# Sus scrofa DHRS7 Dehydrogenase/reductase 7 [F1SSI2]

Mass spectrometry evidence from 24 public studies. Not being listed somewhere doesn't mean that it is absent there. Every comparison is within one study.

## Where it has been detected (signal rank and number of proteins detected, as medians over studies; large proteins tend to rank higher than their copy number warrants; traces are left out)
- heart | #250 of 2400 (1 study)
- pancreatic ductal organoids | #940 of 8300 (1 study)
- lung | #710 of 4600 (1 study)
- anterior pituitary cells | #900 of 6400 (1 study)
- kidney | #690 of 3300 (1 study)
- longissimus dorsi muscle | #880 of 5100 (1 study)
- breast | #600 of 2200 (1 study)
- proximal colon | #930 of 3500 (1 study)
- caudate nucleus | #1200 of 5100 (1 study)
- glomerulus | #600 of 1400 (1 study)
- left atrium | #1200 of 5200 (1 study)
- right atrium | #1300 of 5200 (1 study)
- left ventricle | #1300 of 5000 (1 study)
- small intestine submucosa | #730 of 1300 (1 study)
- lung | #1600 of 6100 (1 study)
- right ventricle | #1600 of 5000 (1 study)
- heart left ventricle | #1300 of 3500 (1 study)
- cerebral cortex | #1600 of 4600 (1 study)
- vocal fold | #960 of 1600 (1 study)
- liver | #1500 of 3700 (2 studies, 620 to 2500)
- stomach fundus | #1300 of 2400 (1 study)
- pituitary gland | #2200 of 6400 (1 study)
- skeletal muscle | #1600 of 3000 (1 study)
- lung lower lobe | #1600 of 3200 (1 study)
- lung upper lobe | #1600 of 2900 (1 study)
- cecum | #1900 of 3500 (1 study)
- stomach pylorus | #1900 of 3000 (1 study)
- endometrium | #2600 of 5100 (1 study)
- pancreas | #3100 of 6900 (1 study)

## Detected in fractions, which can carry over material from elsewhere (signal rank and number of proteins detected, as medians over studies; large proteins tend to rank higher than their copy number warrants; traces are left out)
- liver, microsomes | #120 of 1800 (1 study)
- gastric parietal cells, stimulation-associated vesicles | #680 of 2400 (1 study)

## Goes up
- 240 days vs 60 days of age [backfat of Ningxiang barrow pigs]: 1.4x (n=3)
- born to hyperglycemic mothers vs born to normoglycemic mothers [liver of 3-day-old wild-type piglets]: 1.5x (n=9)

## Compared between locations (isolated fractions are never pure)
- jejunum vs proximal colon [gastrointestinal mucus of adult pig]: 1.6x lower (n=3)